== Protein content of human K562 leukemia cell lysate digested with LysC (1 to 530 of 6900) ==

K562 is a human chronic myeloid leukemia cell line of erythroleukemic character, grown here in serum-containing medium. Cells were lysed in a mild detergent buffer, sonicated and clarified by centrifugation, and the proteins were digested with endoproteinase LysC alone, which cuts after lysine. This digest was one arm of a comparison of proteases and protease combinations for deepening proteome coverage by data-independent acquisition.

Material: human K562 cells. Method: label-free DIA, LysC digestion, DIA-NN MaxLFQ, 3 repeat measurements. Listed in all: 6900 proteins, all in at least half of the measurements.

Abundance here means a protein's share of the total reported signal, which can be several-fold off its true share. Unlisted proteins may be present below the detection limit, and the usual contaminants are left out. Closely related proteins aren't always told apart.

gene name,description,share (%)
H3-3A,Histone H3.3,1.7
ACTB,"Actin, cytoplasmic 1",1.5
H1-2,Histone H1.2,1.5
H4C1,Histone H4,1.5
TUBB,Tubulin beta chain,1.1
H2AX,Histone H2AX,1
H2AC20/H2AC18/H2AJ,Histone H2A type 2-C,0.96
H2BC12L,Histone H2B type F-S,0.91
HSP90AB1,Heat shock protein HSP 90-beta,0.89
EEF1A1,Elongation factor 1-alpha 1,0.78
HSP90AA1,Heat shock protein HSP 90-alpha,0.78
ENO1,Alpha-enolase,0.77
PPIA,Peptidyl-prolyl cis-trans isomerase A,0.76
H2BC11,Histone H2B type 1-J,0.68
PRDX1,Peroxiredoxin-1,0.54
ALDOA,Fructose-bisphosphate aldolase A,0.51
HNRNPA1L2,Heterogeneous nuclear ribonucleoprotein A1-like 2,0.49
HNRNPA2B1,Heterogeneous nuclear ribonucleoproteins A2/B1,0.49
HSPA8,Heat shock cognate 71 kDa protein,0.49
GAPDH,Glyceraldehyde-3-phosphate dehydrogenase,0.47
TUBA4A,Tubulin alpha-4A chain,0.46
CLIC1,Chloride intracellular channel protein 1,0.45
H2AC4,Histone H2A type 1-B/E,0.43
TUBB6,Tubulin beta-6 chain,0.43
MDH2,"Malate dehydrogenase, mitochondrial",0.42
NPM1,Nucleophosmin,0.42
PFN1,Profilin-1,0.39
H2BC26,Histone H2B type 3-B,0.39
TUBB4A,Tubulin beta-4A chain,0.37
RPS18,Small ribosomal subunit protein uS13,0.37
H2BC1,Histone H2B type 1-A,0.36
RPS19,Small ribosomal subunit protein eS19,0.36
HSPE1,"10 kDa heat shock protein, mitochondrial",0.33
TUBA1C,Tubulin alpha-1C chain,0.33
GSTP1,Glutathione S-transferase P,0.33
ANXA1,Annexin A1,0.32
RPL4,Large ribosomal subunit protein uL4,0.32
RPS27A,Ubiquitin-ribosomal protein eS31 fusion protein,0.31
TXN,Thioredoxin,0.31
HNRNPD,Heterogeneous nuclear ribonucleoprotein D0,0.31
HSPD1,"60 kDa heat shock protein, mitochondrial",0.3
RPL32,Large ribosomal subunit protein eL32,0.29
LDHA,L-lactate dehydrogenase A chain,0.29
RAN,GTP-binding nuclear protein Ran,0.29
HNRNPC,Heterogeneous nuclear ribonucleoproteins C1/C2,0.29
HNRNPK,Heterogeneous nuclear ribonucleoprotein K,0.28
PRDX6,Peroxiredoxin-6,0.28
HSPA1A/HSPA1B,Heat shock 70 kDa protein 1A,0.28
HNRNPU,Heterogeneous nuclear ribonucleoprotein U,0.27
ATP5F1B,"ATP synthase F(1) complex subunit beta, mitochondrial",0.27
HSPA9,"Stress-70 protein, mitochondrial",0.27
STMN1,Stathmin,0.26
PGK1,Phosphoglycerate kinase 1,0.26
TUFM,"Elongation factor Tu, mitochondrial",0.25
HNRNPA3,Heterogeneous nuclear ribonucleoprotein A3,0.25
VIM,Vimentin,0.25
RPL27A,Large ribosomal subunit protein uL15,0.24
RPS20,Small ribosomal subunit protein uS10,0.24
RANBP1,Ran-specific GTPase-activating protein,0.24
RPS14,Small ribosomal subunit protein uS11,0.24
ACTBL2,Beta-actin-like protein 2,0.24
HSPA1L,Heat shock 70 kDa protein 1-like,0.24
RPL19,Large ribosomal subunit protein eL19,0.24
EEF2,Elongation factor 2,0.23
RPL34,Large ribosomal subunit protein eL34,0.23
SET,Protein SET,0.23
RPL7A,Large ribosomal subunit protein eL8,0.23
RPL7,Large ribosomal subunit protein uL30,0.23
RPL18,Large ribosomal subunit protein eL18,0.22
RPS12,Small ribosomal subunit protein eS12,0.22
RPL23,Large ribosomal subunit protein uL14,0.22
EIF5A2,Eukaryotic translation initiation factor 5A-2,0.22
EEF1B2,Elongation factor 1-beta,0.22
RPL31,Large ribosomal subunit protein eL31,0.22
YWHAZ,14-3-3 protein zeta/delta,0.21
LDHB,L-lactate dehydrogenase B chain,0.21
HSPA5,Endoplasmic reticulum chaperone BiP,0.21
RPS8,Small ribosomal subunit protein eS8,0.2
RPS25,Small ribosomal subunit protein eS25,0.2
RPL29,Large ribosomal subunit protein eL29,0.2
C1QBP,"Complement component 1 Q subcomponent-binding protein, mitochondrial",0.2
ANP32B,Acidic leucine-rich nuclear phosphoprotein 32 family member B,0.2
CFL1,Cofilin-1,0.2
RPS4X,"Small ribosomal subunit protein eS4, X isoform",0.2
EEF1G,Elongation factor 1-gamma,0.19
HMGB1,High mobility group protein B1,0.19
H1-5,Histone H1.5,0.19
PTGES3,Prostaglandin E synthase 3,0.19
RPL3,Large ribosomal subunit protein uL3,0.19
PGAM1,Phosphoglycerate mutase 1,0.19
RPS3A,Small ribosomal subunit protein eS1,0.19
RPL27,Large ribosomal subunit protein eL27,0.19
RPL21,Large ribosomal subunit protein eL21,0.18
RPL13,Large ribosomal subunit protein eL13,0.18
HNRNPA1,Heterogeneous nuclear ribonucleoprotein A1,0.18
YWHAG,14-3-3 protein gamma,0.18
PTBP1,Polypyrimidine tract-binding protein 1,0.18
UBE2L3,Ubiquitin-conjugating enzyme E2 L3,0.18
RPL15,Large ribosomal subunit protein eL15,0.18
NCL,Nucleolin,0.17
RPS6,Small ribosomal subunit protein eS6,0.17
RPL8,Large ribosomal subunit protein uL2,0.17
RPL6,Large ribosomal subunit protein eL6,0.17
RPL10A,Large ribosomal subunit protein uL1,0.17
RPL12,Large ribosomal subunit protein uL11,0.17
YBX1,Y-box-binding protein 1,0.17
PARK7,Parkinson disease protein 7,0.17
RPL13A,Large ribosomal subunit protein uL13,0.17
PDIA3,Protein disulfide-isomerase A3,0.17
RPL17,Large ribosomal subunit protein uL22,0.17
RPS15,Small ribosomal subunit protein uS19,0.17
EIF4A1,Eukaryotic initiation factor 4A-I,0.17
TAGLN2,Transgelin-2,0.16
NME2,Nucleoside diphosphate kinase B,0.16
PA2G4,Proliferation-associated protein 2G4,0.16
RPS10,Small ribosomal subunit protein eS10,0.16
HSP90B1,Endoplasmin,0.16
RPL36,Large ribosomal subunit protein eL36,0.16
HNRNPH1,Heterogeneous nuclear ribonucleoprotein H,0.16
SP100,Nuclear autoantigen Sp-100,0.16
ATP5F1A,"ATP synthase F(1) complex subunit alpha, mitochondrial",0.16
NME1,Nucleoside diphosphate kinase A,0.16
SRSF1,Serine/arginine-rich splicing factor 1,0.16
CANX,Calnexin,0.16
H2AZ1/H2AZ2,Histone H2A.Z,0.16
KRT8,"Keratin, type II cytoskeletal 8",0.16
CKB,Creatine kinase B-type,0.16
RPLP2,Large ribosomal subunit protein P2,0.15
RPS11,Small ribosomal subunit protein uS17,0.15
RPL26,Large ribosomal subunit protein uL24,0.15
RPL28,Large ribosomal subunit protein eL28,0.15
TAF15,TATA-binding protein-associated factor 2N,0.15
RPL10,Large ribosomal subunit protein uL16,0.15
RPS9,Small ribosomal subunit protein uS4,0.15
CCT8,T-complex protein 1 subunit theta,0.15
RBMX,"RNA-binding motif protein, X chromosome",0.15
RPL5,Large ribosomal subunit protein uL18,0.15
SSB,Lupus La protein,0.15
RPS24,Small ribosomal subunit protein eS24,0.15
RPS23,Small ribosomal subunit protein uS12,0.15
RPS3,Small ribosomal subunit protein uS3,0.15
VDAC2,Non-selective voltage-gated ion channel VDAC2,0.15
RPLP0,Large ribosomal subunit protein uL10,0.14
RPL24,Large ribosomal subunit protein eL24,0.14
DDX5,Probable ATP-dependent RNA helicase DDX5,0.14
RPL23A,Large ribosomal subunit protein uL23,0.14
CALR,Calreticulin,0.14
YWHAE,14-3-3 protein epsilon,0.14
TALDO1,Transaldolase,0.14
WARS1,"Tryptophan--tRNA ligase, cytoplasmic",0.14
MSN,Moesin,0.14
RPS7,Small ribosomal subunit protein eS7,0.14
RPS16,Small ribosomal subunit protein uS9,0.14
RPL36A,Large ribosomal subunit protein eL42,0.14
RPL35,Large ribosomal subunit protein uL29,0.14
CCT2,T-complex protein 1 subunit beta,0.14
NAP1L4,Nucleosome assembly protein 1-like 4,0.14
RPL11,Large ribosomal subunit protein uL5,0.14
ANP32A,Acidic leucine-rich nuclear phosphoprotein 32 family member A,0.14
HMGB2,High mobility group protein B2,0.13
SETSIP,Protein SETSIP,0.13
HNRNPF,Heterogeneous nuclear ribonucleoprotein F,0.13
HNRNPR,Heterogeneous nuclear ribonucleoprotein R,0.13
STIP1,Stress-induced-phosphoprotein 1,0.13
CCT3,T-complex protein 1 subunit gamma,0.13
NAP1L1,Nucleosome assembly protein 1-like 1,0.13
HMGA1,High mobility group protein HMG-I/HMG-Y,0.13
RPSA,Small ribosomal subunit protein uS2,0.13
RPL9,Large ribosomal subunit protein uL6,0.13
FUBP1,Far upstream element-binding protein 1,0.13
AK2,"Adenylate kinase 2, mitochondrial",0.13
SLC25A5,ADP/ATP translocase 2,0.12
RPS2,Small ribosomal subunit protein uS5,0.12
SUB1,Activated RNA polymerase II transcriptional coactivator p15,0.12
RPS21,Small ribosomal subunit protein eS21,0.12
HNRNPL,Heterogeneous nuclear ribonucleoprotein L,0.12
SYNCRIP,Heterogeneous nuclear ribonucleoprotein Q,0.12
BLVRB,Flavin reductase (NADPH),0.12
PAICS,Bifunctional phosphoribosylaminoimidazole carboxylase/phosphoribosylaminoimidazole succinocarboxamide synthetase,0.12
RPL22,Large ribosomal subunit protein eL22,0.12
VAPA,Vesicle-associated membrane protein-associated protein A,0.12
PRDX2,Peroxiredoxin-2,0.12
CCT4,T-complex protein 1 subunit delta,0.12
LRRC59,Leucine-rich repeat-containing protein 59,0.12
RACK1,Small ribosomal subunit protein RACK1,0.12
SFPQ,"Splicing factor, proline- and glutamine-rich",0.11
HNRNPDL,Heterogeneous nuclear ribonucleoprotein D-like,0.11
AARS1,"Alanine--tRNA ligase, cytoplasmic",0.11
TPM3,Tropomyosin alpha-3 chain,0.11
RPS17,Small ribosomal subunit protein eS17,0.11
PKM,Pyruvate kinase PKM,0.11
FUS,RNA-binding protein FUS,0.11
PHB1,Prohibitin 1,0.11
PSMB7,Proteasome subunit beta type-7,0.11
HNRNPAB,Heterogeneous nuclear ribonucleoprotein A/B,0.11
PCBP2,Poly(rC)-binding protein 2,0.11
RPS15A,Small ribosomal subunit protein uS8,0.11
SUMO2,Small ubiquitin-related modifier 2,0.11
DDX21,Nucleolar RNA helicase 2,0.11
HINT1,Adenosine 5'-monophosphoramidase HINT1,0.11
RPS5,Small ribosomal subunit protein uS7,0.11
PRDX3,"Thioredoxin-dependent peroxide reductase, mitochondrial",0.11
PABPC4,Polyadenylate-binding protein 4,0.1
HSPB1,Heat shock protein beta-1,0.1
HNRNPM,Heterogeneous nuclear ribonucleoprotein M,0.1
RPS13,Small ribosomal subunit protein uS15,0.1
TCP1,T-complex protein 1 subunit alpha,0.1
ACAT1,"Acetyl-CoA acetyltransferase, mitochondrial",0.1
CCT5,T-complex protein 1 subunit epsilon,0.1
SRSF2,Serine/arginine-rich splicing factor 2,0.099
CCT6A,T-complex protein 1 subunit zeta,0.099
TRIM28,Transcription intermediary factor 1-beta,0.098
LMNA,Prelamin-A/C,0.098
DDX39A,ATP-dependent RNA helicase DDX39A,0.098
GPI,Glucose-6-phosphate isomerase,0.098
ANXA2,Annexin A2,0.097
PPA1,Inorganic pyrophosphatase,0.097
HMGB3,High mobility group protein B3,0.097
TPI1,Triosephosphate isomerase,0.096
SNRPD2,Small nuclear ribonucleoprotein Sm D2,0.095
VCP,Transitional endoplasmic reticulum ATPase,0.094
SERBP1,SERPINE1 mRNA-binding protein 1,0.093
EXOC5,Exocyst complex component 5,0.093
ACTN4,Alpha-actinin-4,0.093
KHDRBS1,"KH domain-containing, RNA-binding, signal transduction-associated protein 1",0.093
NASP,Nuclear autoantigenic sperm protein,0.092
PGD,"6-phosphogluconate dehydrogenase, decarboxylating",0.092
PPIB,Peptidyl-prolyl cis-trans isomerase B,0.092
GSTO1,Glutathione S-transferase omega-1,0.091
NUDC,Nuclear migration protein nudC,0.089
CACYBP,Calcyclin-binding protein,0.088
SLC25A6,ADP/ATP translocase 3,0.088
KPNB1,Importin subunit beta-1,0.088
PSMA5,Proteasome subunit alpha type-5,0.088
PSMA7,Proteasome subunit alpha type-7,0.088
RBBP7,Histone-binding protein RBBP7,0.087
YWHAQ,14-3-3 protein theta,0.087
RPS27L,Ribosomal protein eS27-like,0.086
RPL35A,Large ribosomal subunit protein eL33,0.086
CALM1/CALM2/CALM3,Calmodulin-1,0.085
YWHAB,14-3-3 protein beta/alpha,0.084
LARS2,"Leucine--tRNA ligase, mitochondrial",0.083
NKRF,NF-kappa-B-repressing factor,0.083
DDX39B,Spliceosome RNA helicase DDX39B,0.083
GDI2,Rab GDP dissociation inhibitor beta,0.082
AHCY,Adenosylhomocysteinase,0.082
ALYREF,THO complex subunit 4,0.082
TKT,Transketolase,0.082
NONO,Non-POU domain-containing octamer-binding protein,0.082
CS,"Citrate synthase, mitochondrial",0.081
S100A11,Protein S100-A11,0.081
CCT7,T-complex protein 1 subunit eta,0.081
FH,"Fumarate hydratase, mitochondrial",0.081
CAP1,Adenylyl cyclase-associated protein 1,0.08
SARS1,"Serine--tRNA ligase, cytoplasmic",0.079
PDIA6,Protein disulfide-isomerase A6,0.078
TMPO,"Lamina-associated polypeptide 2, isoform alpha",0.078
PDAP1,28 kDa heat- and acid-stable phosphoprotein,0.077
UBE2V1,Ubiquitin-conjugating enzyme E2 variant 1,0.077
GART,Trifunctional purine biosynthetic protein adenosine-3,0.077
EWSR1,RNA-binding protein EWS,0.076
UBE2N,Ubiquitin-conjugating enzyme E2 N,0.076
KHSRP,Far upstream element-binding protein 2,0.076
LGALS1,Galectin-1,0.075
PABPC1,Polyadenylate-binding protein 1,0.074
CDC42,Cell division control protein 42 homolog,0.074
SNRPF,Small nuclear ribonucleoprotein F,0.073
HDGF,Hepatoma-derived growth factor,0.073
TPT1,Translationally-controlled tumor protein,0.073
NACA,"Nascent polypeptide-associated complex subunit alpha, muscle-specific form",0.072
VDAC1,Non-selective voltage-gated ion channel VDAC1,0.071
SH3BGRL3,SH3 domain-binding glutamic acid-rich-like protein 3,0.071
YARS1,"Tyrosine--tRNA ligase, cytoplasmic",0.071
TPM4,Tropomyosin alpha-4 chain,0.071
KRT18,"Keratin, type I cytoskeletal 18",0.07
ILF3,Interleukin enhancer-binding factor 3,0.07
ADH5,Alcohol dehydrogenase class-3,0.07
P4HB,Protein disulfide-isomerase,0.07
MDH1,"Malate dehydrogenase, cytoplasmic",0.07
IGF2BP1,Insulin-like growth factor 2 mRNA-binding protein 1,0.07
PRKCSH,Glucosidase 2 subunit beta,0.069
VCL,Vinculin,0.069
PEBP1,Phosphatidylethanolamine-binding protein 1,0.069
EZR,Ezrin,0.068
RPS29,Small ribosomal subunit protein uS14,0.068
SRP9,Signal recognition particle 9 kDa protein,0.068
XRCC6,X-ray repair cross-complementing protein 6,0.068
RAB1A,Ras-related protein Rab-1A,0.067
DHX9,ATP-dependent RNA helicase A,0.067
PSMC5,26S proteasome regulatory subunit 8,0.067
NOMO3/NOMO1/NOMO2,BOS complex subunit NOMO3,0.067
RBM8A,RNA-binding protein 8A,0.067
LMNB1,Lamin-B1,0.065
PHGDH,D-3-phosphoglycerate dehydrogenase,0.065
HTATSF1,17S U2 SnRNP complex component HTATSF1,0.064
RPL14,Large ribosomal subunit protein eL14,0.064
EEF1D,Elongation factor 1-delta,0.064
IGF2BP3,Insulin-like growth factor 2 mRNA-binding protein 3,0.064
FLNA,Filamin-A,0.064
ASNS,Asparagine synthetase [glutamine-hydrolyzing],0.064
CYCS,Cytochrome c,0.063
PSMA1,Proteasome subunit alpha type-1,0.063
BANF1,Barrier-to-autointegration factor,0.063
LUC7L2,Putative RNA-binding protein Luc7-like 2,0.063
RPL37A,Large ribosomal subunit protein eL43,0.062
ILF2,Interleukin enhancer-binding factor 2,0.062
EIF2S3,Eukaryotic translation initiation factor 2 subunit 3,0.061
TARS1,"Threonine--tRNA ligase 1, cytoplasmic",0.061
GANAB,Neutral alpha-glucosidase AB,0.061
PARP1,Poly [ADP-ribose] polymerase 1,0.061
IMPDH2,Inosine-5'-monophosphate dehydrogenase 2,0.061
SND1,Staphylococcal nuclease domain-containing protein 1,0.061
CRKL,Crk-like protein,0.061
VDAC3,Non-selective voltage-gated ion channel VDAC3,0.06
SNRPD3,Small nuclear ribonucleoprotein Sm D3,0.059
ATP5ME,"ATP synthase F(0) complex subunit e, mitochondrial",0.059
LCP1,Plastin-2,0.059
CBX3,Chromobox protein homolog 3,0.058
STRBP,Spermatid perinuclear RNA-binding protein,0.058
XRCC5,X-ray repair cross-complementing protein 5,0.058
ERH,Enhancer of rudimentary homolog,0.057
SRSF3,Serine/arginine-rich splicing factor 3,0.057
RCC2,Protein RCC2,0.057
AIMP1,Aminoacyl tRNA synthase complex-interacting multifunctional protein 1,0.056
Q6ZSR9,Uncharacterized protein FLJ45252,0.056
U2AF2,Splicing factor U2AF 65 kDa subunit,0.056
EIF3J,Eukaryotic translation initiation factor 3 subunit J,0.055
EIF4B,Eukaryotic translation initiation factor 4B,0.055
RAB10,Ras-related protein Rab-10,0.055
PSMA6,Proteasome subunit alpha type-6,0.055
FSCN1,Fascin,0.055
CDC37,Hsp90 co-chaperone Cdc37,0.054
PPP2R1A,Serine/threonine-protein phosphatase 2A 65 kDa regulatory subunit A alpha isoform,0.054
SNRNP70,U1 small nuclear ribonucleoprotein 70 kDa,0.054
DAZAP1,DAZ-associated protein 1,0.054
EPRS1,Bifunctional glutamate/proline--tRNA ligase,0.054
MAGOH/MAGOHB,Protein mago nashi homolog,0.053
CALU,Calumenin,0.053
KARS1,Lysine--tRNA ligase,0.053
YTHDC2,3'-5' RNA helicase YTHDC2,0.053
DEK,Protein DEK,0.053
SRM,Spermidine synthase,0.053
ATIC,Bifunctional purine biosynthesis protein ATIC,0.052
DLAT,"Dihydrolipoyllysine-residue acetyltransferase component of pyruvate dehydrogenase complex, mitochondrial",0.052
PDCD6IP,Programmed cell death 6-interacting protein,0.051
EIF2S2,Eukaryotic translation initiation factor 2 subunit 2,0.051
RALY,RNA-binding protein Raly,0.051
DDX3X,ATP-dependent RNA helicase DDX3X,0.051
SRP14,Signal recognition particle 14 kDa protein,0.051
PDCD5,Programmed cell death protein 5,0.05
EIF4H,Eukaryotic translation initiation factor 4H,0.05
RPL30,Large ribosomal subunit protein eL30,0.05
SNRNP40,U5 small nuclear ribonucleoprotein 40 kDa protein,0.05
RBBP4,Histone-binding protein RBBP4,0.05
HEMGN,Hemogen,0.049
SNRPC,U1 small nuclear ribonucleoprotein C,0.049
PDIA4,Protein disulfide-isomerase A4,0.049
ST13,Hsc70-interacting protein,0.049
SNRPD1,Small nuclear ribonucleoprotein Sm D1,0.049
EIF4E,Eukaryotic translation initiation factor 4E,0.049
ATRX,Transcriptional regulator ATRX,0.049
ALDH1A1,Aldehyde dehydrogenase 1A1,0.049
FAU,Ubiquitin-like FUBI-ribosomal protein eS30 fusion protein,0.048
RAP1A,Ras-related protein Rap-1A,0.048
PSAT1,Phosphoserine aminotransferase,0.048
RHOA,Transforming protein RhoA,0.048
PCMT1,Protein-L-isoaspartate(D-aspartate) O-methyltransferase,0.048
GARS1,Glycine--tRNA ligase,0.047
FASN,Fatty acid synthase,0.047
FLNB,Filamin-B,0.047
HSPA4,Heat shock 70 kDa protein 4,0.047
ETFB,Electron transfer flavoprotein subunit beta,0.047
PRDX5,"Peroxiredoxin-5, mitochondrial",0.047
HADHA,"Trifunctional enzyme subunit alpha, mitochondrial",0.047
CMPK1,UMP-CMP kinase,0.046
ANP32E,Acidic leucine-rich nuclear phosphoprotein 32 family member E,0.046
HNRNPA0,Heterogeneous nuclear ribonucleoprotein A0,0.046
CPSF2,Cleavage and polyadenylation specificity factor subunit 2,0.046
MMUT,"Methylmalonyl-CoA mutase, mitochondrial",0.046
PSMA4,Proteasome subunit alpha type-4,0.046
DUT,"Deoxyuridine 5'-triphosphate nucleotidohydrolase, mitochondrial",0.046
FEN1,Flap endonuclease 1,0.046
GLO1,Lactoylglutathione lyase,0.046
SNRPA1,U2 small nuclear ribonucleoprotein A',0.046
PCNA,Proliferating cell nuclear antigen,0.046
ALDH1A2,Retinal dehydrogenase 2,0.046
ERP29,Endoplasmic reticulum resident protein 29,0.046
GOT1,"Aspartate aminotransferase, cytoplasmic",0.045
BCAP31,B-cell receptor-associated protein 31,0.045
ANXA5,Annexin A5,0.045
G6PD,Glucose-6-phosphate 1-dehydrogenase,0.045
ARHGDIA,Rho GDP-dissociation inhibitor 1,0.044
HSDL2,Hydroxysteroid dehydrogenase-like protein 2,0.044
TLN1,Talin-1,0.044
HYOU1,Hypoxia up-regulated protein 1,0.044
PTPRC,Receptor-type tyrosine-protein phosphatase C,0.044
MAP4,Microtubule-associated protein 4,0.044
YWHAH,14-3-3 protein eta,0.044
DLD,"Dihydrolipoyl dehydrogenase, mitochondrial",0.043
PNP,Purine nucleoside phosphorylase,0.043
COMT,Catechol O-methyltransferase,0.043
HMBS,Porphobilinogen deaminase,0.043
ETFA,"Electron transfer flavoprotein subunit alpha, mitochondrial",0.043
SRSF6,Serine/arginine-rich splicing factor 6,0.043
PHB2,Prohibitin-2,0.043
SMC1A,Structural maintenance of chromosomes protein 1A,0.043
EIF4A3,Eukaryotic initiation factor 4A-III,0.043
ELOB,Elongin-B,0.042
CAPZB,F-actin-capping protein subunit beta,0.042
AIFM1,"Apoptosis-inducing factor 1, mitochondrial",0.042
API5,Apoptosis inhibitor 5,0.042
PSMD7,26S proteasome non-ATPase regulatory subunit 7,0.042
PRPF19,Pre-mRNA-processing factor 19,0.042
APEX1,DNA repair nuclease/redox regulator APEX1,0.042
RPN1,Dolichyl-diphosphooligosaccharide--protein glycosyltransferase subunit 1,0.042
APRT,Adenine phosphoribosyltransferase,0.042
NARS1,"Asparagine--tRNA ligase, cytoplasmic",0.041
TFAM,"Transcription factor A, mitochondrial",0.041
VARS1,Valine--tRNA ligase,0.041
SARNP,SAP domain-containing ribonucleoprotein,0.041
SHMT2,"Serine hydroxymethyltransferase, mitochondrial",0.041
USP14,Ubiquitin carboxyl-terminal hydrolase 14,0.041
PSMD3,26S proteasome non-ATPase regulatory subunit 3,0.041
NUDT21,Cleavage and polyadenylation specificity factor subunit 5,0.04
EIF1AY,"Eukaryotic translation initiation factor 1A, Y-chromosomal",0.04
ATP5PO,"ATP synthase peripheral stalk subunit OSCP, mitochondrial",0.04
SLC25A3,Solute carrier family 25 member 3,0.04
PRPS1,Ribose-phosphate pyrophosphokinase 1,0.04
PSMA3,Proteasome subunit alpha type-3,0.04
CORO1C,Coronin-1C,0.04
PSMC3,26S proteasome regulatory subunit 6A,0.04
ANXA7,Annexin A7,0.04
SART3,"Spliceosome associated factor 3, U4/U6 recycling protein",0.04
PSMB1,Proteasome subunit beta type-1,0.04
MARS1,"Methionine--tRNA ligase, cytoplasmic",0.04
OLA1,Obg-like ATPase 1,0.039
PSMD6,26S proteasome non-ATPase regulatory subunit 6,0.039
FKBP4,Peptidyl-prolyl cis-trans isomerase FKBP4,0.039
FLNC,Filamin-C,0.039
RHOG,Rho-related GTP-binding protein RhoG,0.039
PSMC1,26S proteasome regulatory subunit 4,0.039
PPP1R2,Protein phosphatase inhibitor 2,0.039
RPN2,Dolichyl-diphosphooligosaccharide--protein glycosyltransferase subunit 2,0.039
CISD1,CDGSH iron-sulfur domain-containing protein 1,0.039
ANK3,Ankyrin-3,0.039
MPP1,55 kDa erythrocyte membrane protein,0.039
BSG,Basigin,0.039
PFDN2,Prefoldin subunit 2,0.039
RCC1,Regulator of chromosome condensation,0.039
HNRNPH3,Heterogeneous nuclear ribonucleoprotein H3,0.038
PSMA2,Proteasome subunit alpha type-2,0.038
SF3B2,Splicing factor 3B subunit 2,0.038
ACLY,ATP-citrate synthase,0.038
CLTA,Clathrin light chain A,0.038
EDF1,Endothelial differentiation-related factor 1,0.038
SNU13,NHP2-like protein 1,0.038
GSPT1,Eukaryotic peptide chain release factor GTP-binding subunit ERF3A,0.038
UBE2I,SUMO-conjugating enzyme UBC9,0.037
UBA1,Ubiquitin-like modifier-activating enzyme 1,0.037
HTATIP2,Protein HTATIP2,0.037
ATP5F1C,"ATP synthase F(1) complex subunit gamma, mitochondrial",0.037
TIPRL,TIP41-like protein,0.037
DARS1,"Aspartate--tRNA ligase, cytoplasmic",0.037
RNPS1,RNA-binding protein with serine-rich domain 1,0.037
ELAVL1,ELAV-like protein 1,0.037
RPL38,Large ribosomal subunit protein eL38,0.037
DNAJC8,DnaJ homolog subfamily C member 8,0.037
UQCRB,Cytochrome b-c1 complex subunit 7,0.037
ALDOC,Fructose-bisphosphate aldolase C,0.037
SAFB2,Scaffold attachment factor B2,0.037
MAPK1,Mitogen-activated protein kinase 1,0.037
ABCF1,ATP-binding cassette sub-family F member 1,0.037
EIF3I,Eukaryotic translation initiation factor 3 subunit I,0.037
SAP30BP,SAP30-binding protein,0.037
RAC3,Ras-related C3 botulinum toxin substrate 3,0.037
PABPN1,Polyadenylate-binding protein 2,0.036
HPRT1,Hypoxanthine-guanine phosphoribosyltransferase,0.036
RAD23B,UV excision repair protein RAD23 homolog B,0.036
NANS,N-acetylneuraminate-9-phosphate synthase,0.036
ACO2,"Aconitate hydratase, mitochondrial",0.036
WDR1,WD repeat-containing protein 1,0.036
UQCRC1,"Cytochrome b-c1 complex subunit 1, mitochondrial",0.036
PTMS,Parathymosin,0.036
GOT2,"Aspartate aminotransferase, mitochondrial",0.036
TIMM44,Mitochondrial import inner membrane translocase subunit TIM44,0.036
HSPH1,Heat shock protein 105 kDa,0.036
MATR3,Matrin-3,0.036
CIRBP,Cold-inducible RNA-binding protein,0.036
RAP1BL,Ras-related protein Rap-1b-like protein,0.036
TBCA,Tubulin-specific chaperone A,0.035
PPIF,"Peptidyl-prolyl cis-trans isomerase F, mitochondrial",0.035
XPO1,Exportin-1,0.035
RPL18A,Large ribosomal subunit protein eL20,0.035
GMPS,GMP synthase [glutamine-hydrolyzing],0.035
U2AF1,Splicing factor U2AF 35 kDa subunit,0.035
NAA10,N-alpha-acetyltransferase 10,0.035
ESD,S-formylglutathione hydrolase,0.035
FKBP3,Peptidyl-prolyl cis-trans isomerase FKBP3,0.035
UBR4,E3 ubiquitin-protein ligase UBR4,0.035
SRSF5,Serine/arginine-rich splicing factor 5,0.035
ATAD3A,ATPase family AAA domain-containing protein 3A,0.035
PPID,Peptidyl-prolyl cis-trans isomerase D,0.035
EIF2S1,Eukaryotic translation initiation factor 2 subunit 1,0.035
UBE2V2,Ubiquitin-conjugating enzyme E2 variant 2,0.035
LSM4,U6 snRNA-associated Sm-like protein LSm4,0.034
PDXK,Pyridoxal kinase,0.034
MKI67,Proliferation marker protein Ki-67,0.034
KRT19,"Keratin, type I cytoskeletal 19",0.034
CAPRIN1,Caprin-1,0.034
FARSA,Phenylalanine--tRNA ligase alpha subunit,0.034
ELOC,Elongin-C,0.034
ECH1,"Delta(3,5)-Delta(2,4)-dienoyl-CoA isomerase, mitochondrial",0.034
ECHS1,"Enoyl-CoA hydratase, mitochondrial",0.034
PGAM5,"Serine/threonine-protein phosphatase PGAM5, mitochondrial",0.034
UAP1,UDP-N-acetylhexosamine pyrophosphorylase,0.034
PSMC6,26S proteasome regulatory subunit 10B,0.034
DNAJC9,DnaJ homolog subfamily C member 9,0.034
PSMD11,26S proteasome non-ATPase regulatory subunit 11,0.033
SF1,Splicing factor 1,0.033
PSME3,Proteasome activator complex subunit 3,0.033
UROD,Uroporphyrinogen decarboxylase,0.033
UBR5,E3 ubiquitin-protein ligase UBR5,0.033
BTF3,Transcription factor BTF3,0.033
UQCRFS1,"Cytochrome b-c1 complex subunit Rieske, mitochondrial",0.033
MACROH2A1,Core histone macro-H2A.1,0.033
SNRPB2,U2 small nuclear ribonucleoprotein B'',0.033
MYH9,Myosin-9,0.033
HSD17B10,3-hydroxyacyl-CoA dehydrogenase type-2,0.033
PPM1G,Protein phosphatase 1G,0.033
PRMT5,Protein arginine N-methyltransferase 5,0.033

Core histones and linker histone H1.2 sit among the most abundant proteins, alongside cytoplasmic actin, tubulins, HSP90 chaperones and glycolytic enzymes such as alpha-enolase, aldolase A and GAPDH, the typical top of a proliferating cell. Values are each protein's share of the total measured intensity, not absolute amounts, and the three replicates are technical repeats of one pooled lysate rather than independent cultures. Because the lysate was clarified by centrifugation, material that resists the mild detergent may be under-represented. Closely related isoforms that share most peptides can be hard to tell apart with a single protease.